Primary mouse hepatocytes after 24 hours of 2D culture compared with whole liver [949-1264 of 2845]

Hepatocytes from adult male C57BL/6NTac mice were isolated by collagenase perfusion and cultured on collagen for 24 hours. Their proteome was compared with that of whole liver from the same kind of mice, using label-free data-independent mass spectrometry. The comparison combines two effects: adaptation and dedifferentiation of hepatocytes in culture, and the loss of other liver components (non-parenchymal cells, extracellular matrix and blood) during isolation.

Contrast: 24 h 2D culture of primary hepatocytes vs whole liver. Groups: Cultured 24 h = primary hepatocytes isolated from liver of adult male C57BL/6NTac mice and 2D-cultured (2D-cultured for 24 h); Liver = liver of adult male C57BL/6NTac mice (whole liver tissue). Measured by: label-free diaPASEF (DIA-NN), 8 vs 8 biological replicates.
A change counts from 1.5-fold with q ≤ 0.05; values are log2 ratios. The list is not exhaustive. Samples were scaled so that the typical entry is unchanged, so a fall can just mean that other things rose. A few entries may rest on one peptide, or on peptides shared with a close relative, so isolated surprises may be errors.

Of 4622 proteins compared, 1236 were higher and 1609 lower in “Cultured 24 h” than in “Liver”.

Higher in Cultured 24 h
Cytochrome P450 3A25 (Cyp3a25): +1.7, q=0.0007; Ectonucleotide pyrophosphatase/phosphodiesterase family member 1 (Enpp1): +1.7, q=0.0006; Ras-related protein Rab-18 (Rab18): +1.7, q=0.0001; Cytochrome P450 2E1 (Cyp2e1): +1.7, q=0.0002; Methylcrotonoyl-CoA carboxylase subunit alpha, mitochondrial (Mccc1): +1.7, q=0.0007; Oxaloacetate tautomerase Fahd2a, mitochondrial (Fahd2a): +1.7, q=0.003; Carnitine O-palmitoyltransferase 2, mitochondrial (Cpt2): +1.7, q=0.0003; Protein transport protein Sec61 subunit beta (Sec61b): +1.7, q=0.0001; Cytochrome b-c1 complex subunit 2, mitochondrial (Uqcrc2): +1.7, q=0.007; Sequestosome-1 (Sqstm1): +1.7, q=3e-05; Small ribosomal subunit protein mS35 (Mrps35): +1.7, q=0.0002; Mannosyl-oligosaccharide glucosidase (Mogs): +1.7, q=0.001.
Small ribosomal subunit protein uS15m (Mrps15): +1.7, q=0.0004; COMM domain-containing protein 10 (Commd10): +1.7, q=0.01; ATP-binding cassette sub-family D member 3 (Abcd3): +1.7, q=0.0008; NADH dehydrogenase [ubiquinone] flavoprotein 1, mitochondrial (Ndufv1): +1.7, q=0.0006; Importin-5 (Ipo5): +1.7, q=0.0001; Fructose-bisphosphate aldolase C (Aldoc): +1.7, q=0.0007; NADPH-dependent 3-keto-steroid reductase Hsd3b5 (Hsd3b5): +1.7, q=0.001; ATP-dependent (S)-NAD(P)H-hydrate dehydratase (Naxd): +1.7, q=0.0001; Transmembrane emp24 domain-containing protein 4 (Tmed4): +1.7, q=0.001; 26S proteasome non-ATPase regulatory subunit 3 (Psmd3): +1.7, q=0.0002; TAR DNA-binding protein 43 (Tardbp): +1.7, q=0.0002; Elongation factor Tu, mitochondrial (Tufm): +1.7, q=0.0006.
Phospholysine phosphohistidine inorganic pyrophosphate phosphatase (Lhpp): +1.7, q=0.0002; ELAV-like protein 1 (Elavl1): +1.7, q=7e-05; Peroxisomal membrane protein 4 (Pxmp4): +1.7, q=0.0006; WD repeat-containing protein 1 (Wdr1): +1.7, q=0.01; Histamine N-methyltransferase (Hnmt): +1.7, q=0.006; Protein odr-4 homolog (Odr4): +1.7, q=0.001; Translocon-associated protein subunit gamma (Ssr3): +1.7, q=0.002; Glycine dehydrogenase (decarboxylating), mitochondrial (Gldc): +1.7, q=0.002; Large ribosomal subunit protein eL22 (Rpl22): +1.7, q=0.007; Peroxisomal acyl-coenzyme A oxidase 1 (Acox1): +1.6, q=0.003; Alpha-N-acetylgalactosaminidase (Naga): +1.6, q=9e-05; BCL2/adenovirus E1B 19 kDa protein-interacting protein 3 (Bnip3): +1.6, q=0.0002.
Fatty-acid amide hydrolase 1 (Faah): +1.6, q=0.0002; Fructose-bisphosphate aldolase A (Aldoa): +1.6, q=0.0004; U4/U6 small nuclear ribonucleoprotein Prp4 (Prpf4): +1.6, q=5e-05; Alpha-mannosidase 2 (Man2a1): +1.6, q=0.01; E3 ubiquitin-protein ligase PPP1R11 (Ppp1r11): +1.6, q=0.0006; Transmembrane protein 9B (Tmem9b): +1.6, q=0.0008; Acyl-coenzyme A diphosphatase NUDT19 (Nudt19): +1.6, q=0.002; Glutathione S-transferase A2 (Gsta2/Gsta1): +1.6, q=0.005; ATP-dependent RNA helicase A (Dhx9): +1.6, q=0.004; Evolutionarily conserved signaling intermediate in Toll pathway, mitochondrial (Ecsit): +1.6, q=0.0002; Large ribosomal subunit protein bL28m (Mrpl28): +1.6, q=0.0002; AT-rich interactive domain-containing protein 1B (Arid1b): +1.6, q=0.002.
(3R)-3-hydroxyacyl-CoA dehydrogenase (Hsd17b8): +1.6, q=0.006; Prenylcysteine oxidase 1 (Pcyox1): +1.6, q=0.001; 2-oxoglutarate dehydrogenase complex component E1 (Ogdh): +1.6, q=0.0009; Ankyrin repeat domain-containing protein SOWAHB (Sowahb): +1.6, q=0.0005; Citrate synthase, mitochondrial (Cs): +1.6, q=0.01; Myosin-10 (Myh10/Myh9): +1.6, q=0.0005; 2-Hydroxyacid oxidase 1 (Hao1): +1.6, q=0.0006; Mitochondrial import inner membrane translocase subunit Tim10 B (Timm10b): +1.6, q=0.003; Ferrochelatase, mitochondrial (Fech): +1.6, q=0.001; Calmodulin-regulated spectrin-associated protein 1 (Camsap1): +1.6, q=0.001; Dehydrogenase/reductase SDR family member 4 (Dhrs4): +1.6, q=0.003; Enoyl-CoA delta isomerase 2 (Eci2): +1.6, q=0.0001.
NADH dehydrogenase [ubiquinone] iron-sulfur protein 2, mitochondrial (Ndufs2): +1.6, q=0.01; Methylglutaconyl-CoA hydratase, mitochondrial (Auh): +1.6, q=0.0007; Ubiquitin-like protein ATG12 (Atg12): +1.6, q=0.003; E3 SUMO-protein ligase RanBP2 (Ranbp2): +1.6, q=0.0001; Protein PALS1 (Pals1): +1.6, q=4e-05; Large ribosomal subunit protein mL45 (Mrpl45): +1.6, q=0.0006; ADP-ribosylation factor 4 (Arf4): +1.6, q=0.0003; T-complex protein 1 subunit delta (Cct4): +1.6, q=0.0009; POU domain, class 2, transcription factor 1 (Pou2f1): +1.6, q=6e-05; Translocation protein SEC63 homolog (Sec63): +1.6, q=4e-05; 2-amino-3-ketobutyrate coenzyme A ligase, mitochondrial (Gcat): +1.6, q=0.003; Short-chain specific acyl-CoA dehydrogenase, mitochondrial (Acads): +1.6, q=0.003.
Ras-related protein R-Ras (Rras/Rras2): +1.6, q=0.008; Splicing factor 3B subunit 1 (Sf3b1): +1.6, q=0.0001; Transcription initiation factor IIB (Gtf2b): +1.6, q=0.0001; Adenine phosphoribosyltransferase (Aprt): +1.6, q=0.0008; Ribonucleoprotein PTB-binding 1 (Raver1): +1.6, q=0.0007; ADP/ATP translocase 2 (Slc25a5): +1.6, q=0.005; 11-beta-hydroxysteroid dehydrogenase 1 (Hsd11b1): +1.6, q=0.03; ATP-binding cassette sub-family C member 2 (Abcc2): +1.6, q=0.0004; Nuclear pore complex protein Nup93 (Nup93): +1.6, q=4e-05; Enoyl-CoA hydratase, mitochondrial (Echs1): +1.6, q=0.004; NADH dehydrogenase [ubiquinone] 1 beta subcomplex subunit 11, mitochondrial (Ndufb11): +1.6, q=0.01; Small ubiquitin-related modifier 1 (Sumo1): +1.6, q=0.005.
ATP synthase peripheral stalk subunit b, mitochondrial (Atp5pb): +1.6, q=0.01; Electron transfer flavoprotein subunit alpha, mitochondrial (Etfa): +1.5, q=0.0007; Chromodomain-helicase-DNA-binding protein 4 (Chd4): +1.5, q=0.0009; Arylamine N-acetyltransferase 2 (Nat2): +1.5, q=9e-05; Hydroxyacid-oxoacid transhydrogenase, mitochondrial (Adhfe1): +1.5, q=4e-05; Ubiquitin carboxyl-terminal hydrolase 15 (Usp15): +1.5, q=0.0003; Dehydrogenase/reductase SDR family member 1 (Dhrs1): +1.5, q=0.003; Complex I assembly factor ACAD9, mitochondrial (Acad9): +1.5, q=0.001; Malonate--CoA ligase ACSF3, mitochondrial (Acsf3): +1.5, q=0.0005; Sorting and assembly machinery component 50 homolog (Samm50): +1.5, q=5e-05; Plastin-2 (Lcp1/Pls3): +1.5, q=0.01; Kynurenine 3-monooxygenase (Kmo): +1.5, q=0.004.
Coiled-coil domain-containing protein 22 (Ccdc22): +1.5, q=5e-05; Myosin phosphatase Rho-interacting protein (Mprip): +1.5, q=0.0002; Chloride intracellular channel protein 4 (Clic4): +1.5, q=0.0003; Methionine adenosyltransferase 2 subunit beta (Mat2b): +1.5, q=0.0001; Protein NipSnap homolog 1 (Nipsnap1): +1.5, q=0.02; 3-oxoacyl-[acyl-carrier-protein] synthase, mitochondrial (Oxsm): +1.5, q=0.0007; Cullin-associated NEDD8-dissociated protein 1 (Cand1): +1.5, q=0.0001; NADH dehydrogenase [ubiquinone] 1 alpha subcomplex subunit 7 (Ndufa7): +1.5, q=0.0001; UBX domain-containing protein 4 (Ubxn4): +1.5, q=0.0001; Mammalian ependymin-related protein 1 (Epdr1): +1.5, q=0.001.

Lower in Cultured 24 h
Beta-galactosidase (Glb1): -1.9, q=0.001; Uncharacterized protein C1orf198 homolog (Q8C3W1): -1.9, q=0.0003; NHS-like protein 1 (Nhsl1): -1.9, q=0.0006; Pre-rRNA-processing protein TSR2 homolog (Tsr2): -1.9, q=0.0003; Insulin-like growth factor-binding protein 2 (Igfbp2): -1.9, q=0.0002; Melanoma-associated antigen D1 (Maged1): -1.9, q=0.0005; WAS/WASL-interacting protein family member 3 (Wipf3): -1.9, q=0.0004; Tubulin polymerization-promoting protein (Tppp): -1.9, q=0.0002; Protein Dr1 (Dr1): -1.9, q=0.003; 45 kDa calcium-binding protein (Sdf4): -1.9, q=0.0009; DCN1-like protein 1 (Dcun1d1): -1.9, q=0.003; Multiple myeloma tumor-associated protein 2 homolog (Mmtag2): -1.8, q=0.0002; GRIP1-associated protein 1 (Gripap1): -1.8, q=0.0004; Optineurin (Optn): -1.8, q=0.0007; Protein phosphatase 1 regulatory subunit 12C (Ppp1r12c): -1.8, q=8e-05; Cyclic AMP-responsive element-binding protein 1 (Creb1): -1.8, q=0.002; DnaJ homolog subfamily C member 17 (Dnajc17): -1.8, q=0.0007; TATA element modulatory factor (Tmf1): -1.8, q=0.0005; Serine protease hepsin (Hpn): -1.8, q=7e-05.
pre-mRNA 3' end processing protein WDR33 (Wdr33): -1.8, q=0.0006; Coiled-coil domain-containing protein 124 (Ccdc124): -1.8, q=0.0007; Tartrate-resistant acid phosphatase type 5 (Acp5): -1.8, q=0.0003; TSC22 domain family protein 4 (Tsc22d4): -1.8, q=0.0002; Polymeric immunoglobulin receptor (Pigr): -1.8, q=0.0001; Calpastatin (Cast): -1.8, q=0.0002; Ribosyldihydronicotinamide dehydrogenase [quinone] (Nqo2): -1.8, q=4e-05; Zinc finger CCCH domain-containing protein 15 (Zc3h15): -1.8, q=8e-05; BET1 homolog (Bet1): -1.8, q=0.0002; Cyclin-dependent kinase inhibitor 1B (Cdkn1b): -1.8, q=0.0008; Uncharacterized protein C1orf122 homolog (B1ARW8): -1.8, q=0.0003; Transcriptional repressor CTCF (Ctcf): -1.8, q=0.007; Clathrin light chain A (Clta): -1.8, q=0.0005; Zinc finger protein 428 (Znf428): -1.8, q=0.003; Thiamine-triphosphatase (Thtpa): -1.8, q=0.0003; Intraflagellar transport protein 20 homolog (Ift20): -1.8, q=0.0007; Golgin subfamily A member 2 (Golga2): -1.8, q=0.0003; Transcription elongation factor A protein 1 (Tcea1): -1.8, q=0.0002; Paxillin (Pxn): -1.8, q=0.001.
U4/U6.U5 tri-snRNP-associated protein 1 (Sart1): -1.8, q=0.0007; Hemoglobin subunit beta-1 (Hbb-b1/Hbb-y): -1.8, q=0.001; High mobility group protein B2 (Hmgb2/Hmgb1): -1.8, q=0.005; Protein C10 (Grcc10): -1.8, q=0.002; Calcineurin subunit B type 1 (Ppp3r1): -1.8, q=0.001; Prospero homeobox protein 1 (Prox1): -1.8, q=0.0001; E3 ubiquitin-protein ligase TRIP12 (Trip12): -1.8, q=0.0004; COMM domain-containing protein 8 (Commd8): -1.8, q=0.0008; FGFR1 oncogene partner 2 homolog (Fgfr1op2): -1.8, q=0.0008; Deubiquitinase OTUD6B (Otud6b): -1.8, q=0.001; Eukaryotic translation initiation factor 2 subunit 2 (Eif2s2): -1.8, q=2e-05; Transcription initiation factor IIA subunit 1 (Gtf2a1): -1.7, q=0.0009; Macrophage mannose receptor 1 (Mrc1): -1.7, q=0.0002; Kinesin light chain 1 (Klc1/Klc2/Klc4): -1.7, q=0.0001; Ribosome biogenesis regulatory protein homolog (Rrs1): -1.7, q=0.0001; Adapter Sh3bgrl (Sh3bgrl): -1.7, q=0.002; Desmoglein-2 (Dsg2): -1.7, q=8e-05; RalBP1-associated Eps domain-containing protein 1 (Reps1): -1.7, q=6e-05; Scaffold attachment factor B2 (Safb2): -1.7, q=0.0003.
Calcium-regulated heat stable protein 1 (Carhsp1): -1.7, q=0.006; Zinc finger protein 830 (Znf830): -1.7, q=0.0006; Formin-binding protein 1 (Fnbp1): -1.7, q=0.0004; Ubiquitin-conjugating enzyme E2 B (Ube2b): -1.7, q=0.004; YTH domain-containing family protein 3 (Ythdf3): -1.7, q=0.0007; Eukaryotic peptide chain release factor GTP-binding subunit ERF3A (Gspt1): -1.7, q=7e-05; 2-oxo-4-hydroxy-4-carboxy-5-ureidoimidazoline decarboxylase (Urad): -1.7, q=0.001; Alpha-2-antiplasmin (Serpinf2): -1.7, q=2e-05; EH domain-containing protein 4 (Ehd4): -1.7, q=0.0008; UBX domain-containing protein 1 (Ubxn1): -1.7, q=0.0004; Spliceosome-associated protein CWC15 homolog (Cwc15): -1.7, q=0.0004; Myocardin-related transcription factor B (Mrtfb): -1.7, q=0.001; N-acetylglucosamine-6-sulfatase (Gns): -1.7, q=0.0002; SR-related and CTD-associated factor 4 (Scaf4): -1.7, q=0.0006; Protein transport protein Sec16B (Sec16b): -1.7, q=0.0004; Coiled-coil domain-containing protein 50 (Ccdc50): -1.7, q=0.0005; Suppressor of IKBKE 1 (Sike1): -1.7, q=0.0004; Shiftless antiviral inhibitor of ribosomal frameshifting protein homolog (Shfl): -1.7, q=0.0008; Gamma-adducin (Add3): -1.7, q=0.0004.
Unconventional prefoldin RPB5 interactor (Uri1): -1.7, q=0.0005; SUZ RNA-binding domain-containing (Szrd1): -1.7, q=0.0008; Myosin light chain 1/3, skeletal muscle isoform (Myl1): -1.7, q=0.003; Nucleobindin-1 (Nucb1): -1.7, q=0.002; Sarcolemmal membrane-associated protein (Slmap): -1.7, q=5e-05; Cingulin (Cgn): -1.7, q=0.0006; Reticulocalbin-2 (Rcn2): -1.7, q=0.0002; Small glutamine-rich tetratricopeptide repeat-containing protein alpha (Sgta): -1.7, q=0.001; Transcription factor BTF3 (Btf3): -1.7, q=0.01; EH domain-containing protein 3 (Ehd3): -1.7, q=6e-05; Ubiquilin-2 (Ubqln2): -1.7, q=0.001; T-cell immunoglobulin and mucin domain-containing protein 2 (Timd2): -1.7, q=0.002; SNW domain-containing protein 1 (Snw1): -1.7, q=0.0008; Putative RNA-binding protein Luc7-like 1 (Luc7l): -1.7, q=0.0003; Large ribosomal subunit protein eL29 (Rpl29): -1.7, q=0.003; Zinc finger Ran-binding domain-containing protein 2 (Zranb2): -1.7, q=0.0001; Nucleolar protein 16 (Nop16): -1.7, q=0.002; c-Myc-binding protein (Mycbp): -1.7, q=0.002; BLOC-1-related complex subunit 7 (Borcs7): -1.7, q=0.0005.
Bis(5'-adenosyl)-triphosphatase enpp4 (Enpp4): -1.7, q=0.0006; Alpha-taxilin (Txlna): -1.7, q=0.0002; UPF0235 protein C15orf40 homolog (Q9CRC3): -1.7, q=0.001; Microtubule-associated protein 4 (Map4): -1.7, q=0.0009; H-2 class II histocompatibility antigen, A beta chain (H2-Ab1): -1.6, q=0.006; Transcription and mRNA export factor ENY2 (Eny2): -1.6, q=0.002; E3 ubiquitin-protein ligase ZFP91 (Zfp91): -1.6, q=0.002; Protein CutA (Cuta): -1.6, q=0.003; Intracellular hyaluronan-binding protein 4 (Habp4): -1.6, q=0.0007; Cyclic AMP-dependent transcription factor ATF-1 (Atf1): -1.6, q=0.001.

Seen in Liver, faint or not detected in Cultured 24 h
Arginine/serine-rich protein PNISR (Pnisr): 8/8 replicates; Dermatopontin (Dpt): 7/8 replicates; Dematin (Dmtn): 7/8 replicates; Immunoglobulin superfamily containing leucine-rich repeat protein (Islr): 8/8 replicates; Plakophilin-4 (Pkp4): 8/8 replicates; Angiogenic factor with G patch and FHA domains 1 (Aggf1): 8/8 replicates; E3 ubiquitin-protein ligase XIAP (Xiap): 7/8 replicates; Ig kappa chain V-V region MOPC 149 (P01636): 7/8 replicates; Angiomotin-like protein 2 (Amotl2): 8/8 replicates.
BTB/POZ domain-containing protein KCTD12 (Kctd12): 7/8 replicates; Transcription factor GATA-4 (Gata4): 8/8 replicates; Protein phosphatase 1 regulatory subunit 1B (Ppp1r1b): 7/8 replicates; Spectrin beta chain, erythrocytic (Sptb/Sptbn1): 7/8 replicates; Vascular endothelial growth factor receptor 3 (Flt4): 8/8 replicates; Plasmalemma vesicle-associated protein (Plvap): 8/8 replicates; Uncharacterized protein KIAA0232 (Kiaa0232): 8/8 replicates; Zinc finger protein 691 (Znf691): 8/8 replicates; Fibroblast growth factor receptor substrate 2 (Frs2): 8/8 replicates.
Receptor activity-modifying protein 2 (Ramp2): 8/8 replicates; Transmembrane and coiled-coil domain protein 3 (Tmcc3): 8/8 replicates; Transcription factor SOX-5 (Sox5): 8/8 replicates; Ryanodine receptor 2 (Ryr2): 8/8 replicates; Interleukin-18 (Il18): 8/8 replicates; Putative monooxygenase p33MONOX (P33monox): 8/8 replicates; Centrosomal protein of 68 kDa (Cep68): 8/8 replicates; Intercellular adhesion molecule 2 (Icam2): 7/8 replicates; Protein EVI2B (Evi2b): 8/8 replicates.
Band 3 anion transport protein (Slc4a1): 8/8 replicates; Microtubule-associated serine/threonine-protein kinase 3 (Mast3): 8/8 replicates; CUE domain-containing protein 2 (Cuedc2): 8/8 replicates; Proline-rich acidic protein 1 (Prap1): 7/8 replicates; Protein HEG homolog 1 (Heg1): 8/8 replicates; Cell growth regulator with EF hand domain protein 1 (Cgref1): 8/8 replicates; RAB7A-interacting MON1-CCZ1 complex subunit 1 (Rimoc1): 7/8 replicates; P-selectin (Selp): 8/8 replicates; Pancreatic progenitor cell differentiation and proliferation factor (Ppdpf): 8/8 replicates.
NF-kappa-B-activating protein (Nkap): 7/8 replicates; Lymphocyte cytosolic protein 2 (Lcp2): 7/8 replicates; Phosphatidylinositol-3,5-bisphosphate 3-phosphatase MTMR3 (Mtmr3): 8/8 replicates; Filamin A-interacting protein 1-like (Filip1l): 8/8 replicates; Cyclin-dependent kinase 2-associated protein 1 (Cdk2ap1): 8/8 replicates; Platelet glycoprotein IX (Gp9): 8/8 replicates; Four and a half LIM domains protein 2 (Fhl2): 7/8 replicates; Microtubule-associated protein 2 (Map2): 8/8 replicates; 5-azacytidine-induced protein 2 (Azi2): 8/8 replicates.
Fatty acid-binding protein, brain (Fabp7): 8/8 replicates; Ras-responsive element-binding protein 1 (Rreb1): 8/8 replicates; Biorientation of chromosomes in cell division protein 1 (Bod1): 8/8 replicates; Immunoglobulin heavy constant gamma 2B (Ighg2b): 7/8 replicates; Protein lin-52 homolog (Lin52): 8/8 replicates; G patch domain-containing protein 2 (Gpatch2): 8/8 replicates; Signal transducer and activator of transcription 5A (Stat5a/Stat5b): 7/8 replicates; Laminin subunit beta-2 (Lamb2): 8/8 replicates; Chloride intracellular channel protein 3 (Clic3): 8/8 replicates.
Corepressor interacting with RBPJ 1 (Cir1): 8/8 replicates; Receptor-type tyrosine-protein phosphatase C (Ptprc): 7/8 replicates; Lysine-rich coiled-coil protein 1 (Krcc1): 8/8 replicates; Uveal autoantigen with coiled-coil domains and ankyrin repeats (Uaca): 8/8 replicates; Ficolin-1 (Fcn1): 8/8 replicates; Zinc finger CCHC domain-containing protein 24 (Zcchc24): 8/8 replicates; Adipocyte enhancer-binding protein 1 (Aebp1): 8/8 replicates; Coiled-coil domain-containing protein 174 (Ccdc174): 8/8 replicates; Cell adhesion molecule 4 (Cadm4): 7/8 replicates.
Protein HEXIM2 (Hexim2): 8/8 replicates; Aquaporin-1 (Aqp1): 8/8 replicates; Inactive phospholipase C-like protein 2 (Plcl2): 8/8 replicates; Keratinocyte differentiation factor 1 (Kdf1): 8/8 replicates; Rab11 family-interacting protein 4 (Rab11fip4): 8/8 replicates; Spermatogenesis-associated serine-rich protein 2 (Spats2): 8/8 replicates; Protein phosphatase 1 regulatory subunit 35 (Ppp1r35): 7/8 replicates; SH2 domain-containing adapter protein E (She): 8/8 replicates; Beta-sarcoglycan (Sgcb): 8/8 replicates.
N-acetylated-alpha-linked acidic dipeptidase 2 (Naalad2): 7/8 replicates; Synemin (Synm): 8/8 replicates; Myeloid cell nuclear differentiation antigen-like protein (Mndal/Ifi204): 8/8 replicates; E3 ubiquitin-protein ligase RNF4 (Rnf4): 8/8 replicates; SPARC-like protein 1 (Sparcl1): 8/8 replicates; Liprin-alpha-2 (Ppfia2): 8/8 replicates; Consortin (Cnst): 8/8 replicates; RELT-like protein 1 (Rell1): 8/8 replicates; Nuclear receptor coactivator 1 (Ncoa1): 7/8 replicates.
Bridge-like lipid transfer protein family member 3B (Bltp3b): 7/8 replicates; Multimerin-2 (Mmrn2): 8/8 replicates; Cell adhesion molecule 3 (Cadm3): 8/8 replicates; Rho guanine nucleotide exchange factor 16 (Arhgef16): 7/8 replicates; Calcium-responsive transactivator (Ss18l1): 8/8 replicates; Myelin basic protein (Mbp): 8/8 replicates; PDZK1-interacting protein 1 (Pdzk1ip1): 8/8 replicates; Protein sprouty homolog 4 (Spry4): 8/8 replicates; Protein YIF1A (Yif1a): 8/8 replicates.
Tubulin polymerization-promoting protein family member 3 (Tppp3): 8/8 replicates; Platelet factor 4 (Pf4): 7/8 replicates; Ig kappa chain V-V region L6 (P01638): 7/8 replicates; Laminin subunit beta-1 (Lamb1): 8/8 replicates; Tyrosyl-DNA phosphodiesterase 2 (Tdp2): 8/8 replicates; Homeobox protein PKNOX1 (Pknox1): 8/8 replicates; Follistatin-related protein 1 (Fstl1): 8/8 replicates; Zinc finger E-box-binding homeobox 2 (Zeb2): 8/8 replicates; Cytokine receptor-like factor 2 (Crlf2): 8/8 replicates.
Endosome-associated-trafficking regulator 1 (Entr1): 8/8 replicates; Rho guanine nucleotide exchange factor TIAM2 (Tiam2): 8/8 replicates; Alpha-defensin 20 (Defa20): 8/8 replicates; Telomerase-binding protein EST1A (Smg6): 8/8 replicates; Small VCP/p97-interacting protein (Svip): 7/8 replicates; Death domain-containing membrane protein NRADD (Nradd): 7/8 replicates.